EXPA7, Expansin-A7 in Oryza sativa

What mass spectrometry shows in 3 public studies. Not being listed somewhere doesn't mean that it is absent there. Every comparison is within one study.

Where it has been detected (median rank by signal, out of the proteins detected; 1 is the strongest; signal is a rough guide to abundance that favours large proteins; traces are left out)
• cultured cells [#870 of 1900 (1 study)]
• shoot [#2100 of 4300 (1 study)]
• shoot (Oryza sativa with Rhizoctonia solani) [#2300 of 4300 (1 study)]

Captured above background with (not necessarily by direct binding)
• pull-downs from native extracts of 2-week-old rice seedlings; pull-down from GPX1-overexpressing line vs wild type: 8.2x (n=3)